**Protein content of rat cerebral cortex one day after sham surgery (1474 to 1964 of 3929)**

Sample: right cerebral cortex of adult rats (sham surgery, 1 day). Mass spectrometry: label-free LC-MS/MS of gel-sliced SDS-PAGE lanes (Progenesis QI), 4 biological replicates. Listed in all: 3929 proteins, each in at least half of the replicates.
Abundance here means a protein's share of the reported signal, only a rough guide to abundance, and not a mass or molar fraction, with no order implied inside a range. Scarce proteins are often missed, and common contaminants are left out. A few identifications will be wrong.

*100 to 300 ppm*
gene_name	protein
A0A0G2K014	
A0A0G2K121	
A0A0G2K1U9	
Acat2l1	Acetyl-CoA acetyltransferase 2-like 1
Acot9	Acyl-CoA thioesterase 9
Agl	Glycogen debranching enzyme
Ahsa1	Activator of 90 kDa heat shock protein ATPase homolog 1
Ak5	Adenylate kinase isoenzyme 5
Aldh9a1	4-trimethylaminobutyraldehyde dehydrogenase
Anpep	Aminopeptidase
Arvcf	Splicing regulator ARVCF
Asap1	Arf-GAP with SH3 domain, ANK repeat and PH domain-containing protein 1
Blvra	Biliverdin reductase A
Camk1d	calcium/calmodulin-dependent protein kinase
Ccar2	Cell cycle and apoptosis regulator 2
Cdc42bpb	Serine/threonine-protein kinase MRCK beta
Cep170	Centrosomal protein 170
Cetn2	Centrin 2
Chmp1a	Charged multivesicular body protein 1A
Ckap4	Cytoskeleton-associated protein 4
Comt	Catechol O-methyltransferase
Csnk2b	Casein kinase II subunit beta
Cttnbp2	Cortactin-binding protein 2
Cul2	Cullin 2
D3ZTB5	
Ddx17	Ddx17 protein
Dync2h1	Cytoplasmic dynein 2 heavy chain 1
Eif3a	Eukaryotic translation initiation factor 3 subunit A
Eif3h	Eukaryotic translation initiation factor 3 subunit H
Elp1	Elongator complex protein 1
Epha4	receptor protein-tyrosine kinase
Etl4	Enhancer trap locus 4
Fahd1	Oxaloacetate tautomerase FAHD1, mitochondrial
Fam162a	Protein FAM162A
Fam210a	Protein FAM210A
Farp1	FERM, ARHGEF and pleckstrin domain-containing protein 1
Gapdhl10	Glyceraldehyde-3-phosphate dehydrogenase
Git1	ARF GTPase-activating protein GIT1
Glrx	Glutaredoxin-1
Gng5	Guanine nucleotide-binding protein subunit gamma
Gria1	Glutamate receptor 1
Grk2	Beta-adrenergic receptor kinase 1
Gtpbp1	GTP-binding protein 1
H1-6	Histone H1t
Hdgf	Hepatoma-derived growth factor
Hdhd2	Haloacid dehalogenase-like hydrolase domain-containing protein 2
Hp1bp3	Heterochromatin protein 1-binding protein 3
Hspb1	Heat shock protein beta-1
Hspg2	Heparan sulfate proteoglycan 2
Iba57	Iron-sulfur cluster assembly factor IBA57, mitochondrial
Idh1	Isocitrate dehydrogenase [NADP] cytoplasmic
Iqsec1	IQ motif and SEC7 domain-containing protein 1
Krt8/Krt7	Keratin, type II cytoskeletal 8
Lhpp	Phospholysine phosphohistidine inorganic pyrophosphate phosphatase
Lman2	Lman2 protein
Lrrc59	Leucine-rich repeat-containing protein 59
Lypla2	Acyl-protein thioesterase 2
Manf	Mesencephalic astrocyte-derived neurotrophic factor
Maob	Amine oxidase [flavin-containing] B
Mfn2	Mitofusin-2
Mlf2	Myeloid leukemia factor 2
Mob4	MOB-like protein phocein
Mpp1	55 kDa erythrocyte membrane protein
Mrpl39	Large ribosomal subunit protein mL39
Mtx1	Metaxin-1
Myo1d	Unconventional myosin-Id
Myo6	Unconventional myosin-VI
Nans	N-acetylneuraminate-9-phosphate synthase
Nars1	Asparagine--tRNA ligase, cytoplasmic
Nln	Neurolysin, mitochondrial
Nono	Non-POU domain-containing octamer-binding protein
Pcbp3	Poly(RC) binding protein 3
Pde6d	Retinal rod rhodopsin-sensitive cGMP 3',5'-cyclic phosphodiesterase subunit delta
Pgp	Glycerol-3-phosphate phosphatase
Phyhipl	Phytanoyl-CoA hydroxylase-interacting protein-like
Pls3	Plastin-3
Ppa2	inorganic diphosphatase
Prrt1	Proline-rich transmembrane protein 1
Q5M860	
Q642A4	UPF0598 protein C8orf82 homolog
Rab21	Ras-related protein Rab-21
Rab22a	RAB22A, member RAS oncogene family
Rab8a	small monomeric GTPase
Sacm1l	Phosphatidylinositol-3-phosphatase SAC1
Sarnp	SAP domain-containing ribonucleoprotein
Sec14l2	SEC14-like 2 (S. cerevisiae)
Sf3b3	Splicing factor 3B subunit 3
Slc25a18	Mitochondrial glutamate carrier 2
Slc25a20	Mitochondrial carnitine/acylcarnitine carrier protein
Spcs2	Signal peptidase complex subunit 2
Srr	Serine racemase
Ssrp1	FACT complex subunit SSRP1
St13	Hsc70-interacting protein
Strn	Striatin
Stx6	Syntaxin-6
Tecr	Very-long-chain enoyl-CoA reductase
Tfam	Transcription factor A, mitochondrial
Tiprl	TIP41-like protein
Tmem47	Transmembrane protein 47
Trim3	Tripartite motif-containing protein 3
Twf2	Twinfilin actin-binding protein 2
Uggt1	UDP-glucose:glycoprotein glucosyltransferase 1
Ugp2	UTP--glucose-1-phosphate uridylyltransferase
Vars1	Valine--tRNA ligase
Wdr47	WD repeat domain 47
Xpnpep1	X-prolyl aminopeptidase 1

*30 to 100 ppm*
gene_name	protein_name
A0A0G2JYG9	
A0A0G2K1A0	
A0A0G2K3C6	
A0A0G2K793	
A0A0G2K9K5	
Abca8a	ATP-binding cassette, subfamily A (ABC1), member 8a
Abhd11	sn-1-specific diacylglycerol lipase ABHD11
Abi1	Abl interactor 1
Ablim2	Actin binding LIM protein family, member 2
Acadvl	Very long-chain specific acyl-CoA dehydrogenase, mitochondrial
Acbd6	Acyl-CoA-binding domain-containing protein 6
Acss1	Acetyl-coenzyme A synthetase
Acy1a/Acy1b	Aminoacylase-1A
Adcy1	Adenylate cyclase type 1
Adcy5	Adenylate cyclase type 5
Adcy9	Adenylate cyclase type 9
Add3	Gamma-adducin
Adsl	Adenylosuccinate lyase
Agap3	ArfGAP with GTPase domain, ankyrin repeat and PH domain 3
Agpat4	1-acyl-sn-glycerol-3-phosphate acyltransferase delta
Aif1	Allograft inflammatory factor 1
Aifm1	Apoptosis-inducing factor 1, mitochondrial
Aimp2	Aminoacyl tRNA synthase complex-interacting multifunctional protein 2
Aip	AH receptor-interacting protein
Ak2	Adenylate kinase 2, mitochondrial
Akap12	A-kinase anchor protein 12
Akap7	A-kinase anchor protein 18
Akr1b10	aldose reductase
Alg2	Alpha-1,3/1,6-mannosyltransferase ALG2
Anxa11	Annexin
Anxa7	Annexin
Ap1s2	AP complex subunit sigma
Ap3m2	AP-3 complex subunit mu-2
Araf	Serine/threonine-protein kinase A-Raf
Arfgef1	Brefeldin A-inhibited guanine nucleotide-exchange protein 1
Arhgap32	Rho GTPase activating protein 32
Arhgap35	Rho GTPase-activating protein 35
Arhgap44	Rho GTPase-activating protein 44
Arl15	ADP-ribosylation factor-like protein 15
Armc10	Armadillo repeat-containing protein 10
Ascl3	TMEM9 domain family, member B
Aspa	Aspartoacylase
Atp5pf	ATP synthase peripheral stalk subunit F6, mitochondrial
Atp8a1	P-type ATPase N-terminal domain-containing protein
B1H282	
B2m	Beta-2-microglobulin
B2RYM8	
B2RYS6	
B2RZ74	
Bag6	Large proline-rich protein BAG6
bcl-X	B cell lymphoma like X
Bcl2l13	Bcl2-like 13
Blmh	Bleomycin hydrolase
Brsk1	Serine/threonine-protein kinase BRSK1
Brsk2/Chek1	Serine/threonine-protein kinase BRSK2
Btbd7	BTB/POZ domain-containing protein 7
Btbd8	BTB/POZ domain-containing protein 8
C3	Complement C3
Cacna1b	Voltage-dependent N-type calcium channel subunit alpha-1B
Cacna2d3	Voltage-dependent calcium channel subunit alpha-2/delta-3
Cacnb4	Voltage-dependent L-type calcium channel subunit beta-4
Cacng8	Voltage-dependent calcium channel gamma-8 subunit
Cald1	Caldesmon 1
Camk4	Calcium/calmodulin-dependent protein kinase type IV
Capg	Macrophage-capping protein
Carhsp1	Calcium-regulated heat stable protein 1
Carm1	Translocase of inner mitochondrial membrane 29
Cars	Cysteine--tRNA ligase, cytoplasmic
Cavin1	Caveolae-associated protein 1
Chchd2l3	Coiled-coil-helix-coiled-coil-helix domain containing protein 2-like 3
Chchd4	Mitochondrial intermembrane space import and assembly protein 40
Chmp3	Charged multivesicular body protein 3
Chordc1	Cysteine and histidine-rich domain-containing protein 1
Chp1	Calcineurin B homologous protein 1
Cit	Citron rho-interacting kinase
Clic1	Chloride intracellular channel protein 1
Clip2	CAP-Gly domain-containing linker protein 2
Clvs1	Clavesin-1
Col4a2	Collagen type IV alpha 2 chain
Copb2	Coatomer subunit beta'
Coq3	Ubiquinone biosynthesis O-methyltransferase, mitochondrial
Coq5	2-methoxy-6-polyprenyl-1,4-benzoquinol methylase, mitochondrial
Coq9	Ubiquinone biosynthesis protein COQ9, mitochondrial
Coro1b	Coronin-1B
Cpne5	Copine-5
Cpne6	Copine-6
Cpt2	Carnitine O-palmitoyltransferase 2, mitochondrial
Crp	Pentraxin family member
Cryab	Alpha-crystallin B chain
Csde1	Cold shock domain-containing protein E1
Cse1l	Exportin-2
Csnk1a1	Casein kinase I isoform alpha
CT027_RAT	
Ctnnd1	Catenin delta 1
Ctss	Cathepsin S
Cul1	Cullin-1
Cul4a	Cullin-4A
Cul5	Cullin-5
Cyld	Ubiquitin carboxyl-terminal hydrolase CYLD
D4ADD8	
Daam1	Dishevelled associated activator of morphogenesis 1
Ddx39b	Spliceosome RNA helicase Ddx39b
Decr1	2,4-dienoyl-CoA reductase [(3E)-enoyl-CoA-producing], mitochondrial
Dgkb/Dgka	Diacylglycerol kinase beta
Dip2c	Disco-interacting protein 2 homolog C
Dmtn	Dematin actin binding protein
Dnah7	Dynein axonemal heavy chain 7
Dnajc13	DnaJ heat shock protein family (Hsp40) member C13
Dnal1	Dynein axonemal light chain 1
Dnm2	dynamin GTPase
Dnpep	Aspartyl aminopeptidase
Dock7	Dedicator of cytokinesis 7
Eci2	Enoyl-CoA delta isomerase 2
Eif1	Eukaryotic translation initiation factor 1
Eif3c	Eukaryotic translation initiation factor 3 subunit C
Eif3d	Eukaryotic translation initiation factor 3 subunit D
Eif3l	Eukaryotic translation initiation factor 3 subunit L
Eif6	Eukaryotic translation initiation factor 6
Elmo1	Engulfment and cell motility 1
Emc1	ER membrane protein complex subunit 1
Emc3	ER membrane protein complex subunit 3
Emc7	Endoplasmic reticulum membrane protein complex subunit 7
Eml2	Echinoderm microtubule-associated protein-like 2
Eml4	Echinoderm microtubule-associated protein-like 4
Enoph1	Enolase-phosphatase E1
Enpp6	Glycerophosphocholine cholinephosphodiesterase ENPP6
Ensa/Arpp19	Alpha-endosulfine
Epb41l2	Erythrocyte membrane protein band 4.1-like 2
Epm2aip1	EPM2A interacting protein 1
Ergic1	Endoplasmic reticulum-Golgi intermediate compartment protein
Erlin2	Erlin-2
Ermn	Ermin
Exoc4	Exocyst complex component Sec8
Exog	Nuclease EXOG, mitochondrial
Ezr	Ezrin
F1MA54	
Fam98b	Family with sequence similarity 98, member B
Farsa	Phenylalanine--tRNA ligase alpha subunit
Fbxl16	F-box/LRR-repeat protein 16
Fbxo41	F-box protein 41
Fbxo6	F-box only protein 6
Fbxw11	F-box and WD repeat domain containing 11
Fdps	Farnesyl pyrophosphate synthase
Fermt2	FERM domain containing kindlin 2
Flot1	Flotillin-1
Flot2	Flotillin
Frrs1l	DOMON domain-containing protein FRRS1L
G3V965	
G3V9P0	
Gabrb2	Gamma-aminobutyric acid receptor subunit beta-2
Galm	Galactose mutarotase
Gdap1l1	Ganglioside-induced differentiation-associated protein 1-like 1
Gdpd1	Glycerophosphodiester phosphodiesterase domain containing 1
Get3	ATPase Get3
Gga3	ADP-ribosylation factor-binding protein GGA3
Gng13	G protein subunit gamma 13
Gnpda1	Glucosamine-6-phosphate isomerase
Golga7	Golgin subfamily A member 7
Golga7b	Golgin A7 family, member B
Gpc4	Glypican 4
Gria4	Glutamate receptor 4
Gripap1	GRIP1-associated protein 1
Grpel1	GrpE protein homolog
Gstk1	Glutathione S-transferase kappa 1
Hadh	Hydroxyacyl-coenzyme A dehydrogenase, mitochondrial
Hagh	Hydroxyacylglutathione hydrolase, mitochondrial
Hcfc1	Host cell factor 1
Hcn1	Potassium/sodium hyperpolarization-activated cyclic nucleotide-gated channel 1
Hddc3	Guanosine-3',5'-bis(diphosphate) 3'-pyrophosphohydrolase MESH1
Hibch	3-hydroxyisobutyryl-CoA hydrolase, mitochondrial
Higd2a	HIG1 hypoxia inducible domain family, member 2A
Hip1r	Huntingtin interacting protein 1 related
Hnrnpll	Heterogeneous nuclear ribonucleoprotein L-like
Hnrnpr	Heterogeneous nuclear ribonucleoprotein Q
Hpx	Hemopexin
Htra2	Serine protease HTRA2, mitochondrial
Igbp1	Immunoglobulin-binding protein 1
Ipcef1	Interactor protein for cytohesin exchange factors 1
Isoc1	Isochorismatase domain-containing protein 1
Ist1	IST1 homolog
Itfg1	T-cell immunomodulatory protein
Itgam	Integrin subunit alpha D
Jam3	Junctional adhesion molecule C
Josd2	Josephin-2
Kars1	Lysine--tRNA ligase
Kbtbd11	Kelch repeat and BTB domain containing 11
Klc1	Kinesin light chain
Lama5	Laminin subunit alpha-5
Lmo7	LIM domain 7
LOC685045	Costars family protein ABRACL
Lrrc57	Leucine-rich repeat-containing protein 57
Lsm6	U6 snRNA-associated Sm-like protein LSm6
Lyrm9	LYR motif-containing protein 9
Lztfl1	Leucine zipper transcription factor-like protein 1
M0R590	
M0RBS9	
Macrod1	Mono-ADP ribosylhydrolase 1
Maip1	m-AAA protease-interacting protein 1, mitochondrial
Map1s	Microtubule-associated protein 1S
Map7d2	MAP7 domain-containing protein 2
Mapk8ip3	C-Jun-amino-terminal kinase-interacting protein 3
Mark2	non-specific serine/threonine protein kinase
Mars1	Methionine--tRNA ligase, cytoplasmic
Me1	Malic enzyme
Mgp	Matrix Gla protein
Mien1	Migration and invasion enhancer 1
Mlc1	Modulator of VRAC current 1
Mrpl53	Large ribosomal subunit protein mL53
Mrps7	Small ribosomal subunit protein uS7m
Mtfr1l	Mitochondrial fission regulator 1-like
Myh11	Myosin-11
Myl9	Myosin regulatory light polypeptide 9
Myo1c	Unconventional myosin-Ic
Myo1g	Myosin IG
Nap1l1	Nucleosome assembly protein 1-like 1
Ndrg1	Protein NDRG1
Ndrg3	Protein NDRG3
Ndufb1	NADH dehydrogenase [ubiquinone] 1 beta subcomplex subunit 1
Nedd4	E3 ubiquitin-protein ligase NEDD4
Nek7	Serine/threonine-protein kinase Nek7
Nenf	Neudesin
Nfu1	NFU1 iron-sulfur cluster scaffold homolog, mitochondrial
Nid1	Nidogen-1
Nkiras1	NFKB inhibitor interacting Ras-like 1
Nmt1	Glycylpeptide N-tetradecanoyltransferase 1
Npm1	Nucleophosmin
Nqo1	NAD(P)H dehydrogenase [quinone] 1
Ntrk3	NT-3 growth factor receptor
Nudt21	Cleavage and polyadenylation specificity factor subunit 5
Oga	Protein O-GlcNAcase
Olfm1	Noelin
Oplah	5-oxoprolinase
Osbp	Oxysterol-binding protein
Osbpl1a	Oxysterol-binding protein
Ostf1	Osteoclast-stimulating factor 1
Padi2	Protein-arginine deiminase
Pafah1b3	Platelet-activating factor acetylhydrolase IB subunit alpha1
PAIRB_RAT	
Pcca	Propionyl-CoA carboxylase alpha chain, mitochondrial
Pcdh10	Protocadherin 10
Pck2	Phosphoenolpyruvate carboxykinase [GTP], mitochondrial
Pdcd10	Programmed cell death protein 10
Pdcd5	Programmed cell death protein 5
Pef1	Peflin
Pepd	Xaa-Pro dipeptidase
Pfdn1	Prefoldin subunit 1
Pfdn2	Prefoldin subunit 2
PGFS_RAT	
Pgm3	Phosphoacetylglucosamine mutase
Pip4k2a	Phosphatidylinositol 5-phosphate 4-kinase type-2 alpha
Pip4k2c	Phosphatidylinositol 5-phosphate 4-kinase type-2 gamma
Pitrm1	Presequence protease, mitochondrial
Pla2g6	85/88 kDa calcium-independent phospholipase A2
Plcl1	Inactive phospholipase C-like protein 1
Plcxd3	Phosphatidylinositol-specific phospholipase C, X domain containing 3
Plppr4	Phospholipid phosphatase-related protein type 4
Pmm2	Phosphomannomutase
Polr2h	DNA-directed RNA polymerases I, II, and III subunit RPABC3
Ppfia2	PTPRF interacting protein alpha 2
Ppm1a	Protein phosphatase 1A
Ppp1r2	Protein phosphatase inhibitor 2
Ppp1r9b	Protein phosphatase 1, regulatory subunit 9B
Ppp2r5e	Serine/threonine-protein phosphatase 2A 56 kDa regulatory subunit
Ppp6c	Serine/threonine-protein phosphatase 6 catalytic subunit
Prkar1a	cAMP-dependent protein kinase type I-alpha regulatory subunit
Prkca	Protein kinase C
Prrt3	Proline-rich transmembrane protein 3
Psmc1	26S proteasome regulatory subunit 4
Psmc3	26S proteasome regulatory subunit 6A
Psmc4	26S proteasome regulatory subunit 6B
Psmd12	26S proteasome non-ATPase regulatory subunit 12
Psmd6	26S proteasome non-ATPase regulatory subunit 6
Psme1	Proteasome activator complex subunit 1
Ptges2	Prostaglandin E synthase 2
Ptp4a2	Protein tyrosine phosphatase type IVA 2
Ptpmt1	Phosphatidylglycerophosphatase and protein-tyrosine phosphatase 1
Ptprf	Receptor-type tyrosine-protein phosphatase F
Ptrhd1	peptidyl-tRNA hydrolase
Pycr2	Pyrroline-5-carboxylate reductase 2
Q6AYF8	
Q6IN14	
Q6P685	
Rab24	RAB24, member RAS oncogene family
Rab33a	small monomeric GTPase
Rad23b	UV excision repair protein RAD23 homolog B
Rap1gap	Rap1 GTPase-activating protein
Rap1gap2	RAP1 GTPase activating protein 2
Rars1	Arginine--tRNA ligase, cytoplasmic
Rasa1	Ras GTPase-activating protein 1
Rasal1	RAS protein activator like 1
Rbbp7	Histone-binding protein RBBP7
Rbbp9	Serine hydrolase RBBP9
Reep2	Receptor expression-enhancing protein
Relch	RAB11-binding protein RELCH
Rgs6	Regulator of G-protein signaling 6
Rhof	Ras homolog family member F, filopodia associated
Rmnd1	Required for meiotic nuclear division 1 homolog
Rnf14	RBR-type E3 ubiquitin transferase
Rpl30	Large ribosomal subunit protein eL30
Rpn2	Dolichyl-diphosphooligosaccharide--protein glycosyltransferase subunit 2
Rps17	Small ribosomal subunit protein eS17
Rps29	Small ribosomal subunit protein uS14
Rraga	Ras-related GTP-binding protein A
Rrbp1	Ribosome-binding protein 1
Rtcb	RNA-splicing ligase RtcB homolog
Rtraf	RNA transcription, translation and transport factor protein
S100a11	Protein S100-A11
S100a6	Protein S100
S1pr1	Sphingosine 1-phosphate receptor 1
Sae1	SUMO-activating enzyme subunit 1
Scfd1	Sec1 family domain-containing protein 1
Scn1a	Sodium channel protein
Scpep1	Retinoid-inducible serine carboxypeptidase
Sdc4	Syndecan-4
Sec13	Protein SEC13 homolog
Sec24c	SEC24 homolog C, COPII coat complex component
Selt	Selenoprotein T
Serpinh1	Serpin H1
Sestd1	SEC14 domain and spectrin repeat-containing protein 1
Sez6l2	Seizure 6-like protein 2
Sf3b1	Splicing factor 3B subunit 1
Slc16a1	Monocarboxylate transporter 1
Slc27a1	long-chain-fatty-acid--CoA ligase
Slc32a1	Vesicular inhibitory amino acid transporter
Smpd3	Sphingomyelin phosphodiesterase 3
Snf8	Vacuolar-sorting protein SNF8
Snrpa	U1 small nuclear ribonucleoprotein A
Snrpb/Snrpn	Small nuclear ribonucleoprotein-associated protein B
Snrpg	Small nuclear ribonucleoprotein G
Snu13	NHP2-like protein 1
Snx1	Sorting nexin-1
Snx2	Sorting nexin-2
Snx4	Sorting nexin-4
Snx6	Sorting nexin
Spag9	C-Jun-amino-terminal kinase-interacting protein 4
Ssbp1	Single-stranded DNA-binding protein
Stam	Signal transducing adaptor molecule
Stom	Stomatin
Stub1	E3 ubiquitin-protein ligase CHIP
Stx4	Syntaxin-4
Stxbp3	Syntaxin binding protein 3
Syn3	Synapsin-3
Syt2	Synaptotagmin
Tamm41	Phosphatidate cytidylyltransferase, mitochondrial
Tbc1d24	TBC1 domain family member 24
Tbca	Tubulin-specific chaperone A
Tbcd	Tubulin-specific chaperone D
Tecpr1	Tectonin beta-propeller repeat-containing protein 1
Tfg	TRK-fused gene protein
Thtpa	Thiamine-triphosphatase
Timm44	Mitochondrial import inner membrane translocase subunit TIM44
Tmed9	Transmembrane emp24 domain-containing protein 9
Tmem186	Transmembrane protein 186
Tmem258b	Dolichyl-diphosphooligosaccharide-protein glycosyltransferase subunit TMEM258
Tmem33	Transmembrane protein 33
Tmx4	Thioredoxin-related transmembrane protein 4
Tnik	non-specific serine/threonine protein kinase
Tomm40	Translocase of outer mitochondrial membrane 40
Tpd52l1	TPD52 like 1
Tpm2	Tropomyosin beta chain
Trappc6b	Trafficking protein particle complex subunit 6B
Trim9	E3 ubiquitin-protein ligase TRIM9
Tsfm	Elongation factor Ts, mitochondrial
Tsr2	Pre-rRNA-processing protein TSR2 homolog
Txndc12	Thioredoxin domain-containing protein 12
U2af1	U2 small nuclear RNA auxiliary factor 1
Ubfd1	Ubiquitin family domain containing 1
Ubl3	Ubiquitin-like protein 3
Ubl5	Ubiquitin-like protein 5
Ubqln1	Ubiquilin-1
Ubr3	E3 ubiquitin-protein ligase
Ubr4	E3 ubiquitin-protein ligase UBR4
Uchl3	Ubiquitin carboxyl-terminal hydrolase isozyme L3
Ufd1	Ubiquitin recognition factor in ER-associated degradation protein 1
Ufm1	Ubiquitin-fold modifier 1
Uqcc2	Ubiquinol-cytochrome-c reductase complex assembly factor 2
Vamp7	Vesicle-associated membrane protein 7
Vamp8	Vesicle-associated membrane protein 8
Vps18	Vacuolar protein sorting-associated protein 18 homolog
Vps51	Vacuolar protein sorting-associated protein 51 homolog
Vti1a	Vesicle transport through interaction with t-SNAREs 1A
Wars1	Tryptophan--tRNA ligase, cytoplasmic
Xpo1	Exportin-1
Ybx1	Y-box-binding protein 1
Zc2hc1a	Zinc finger C2HC domain-containing protein 1A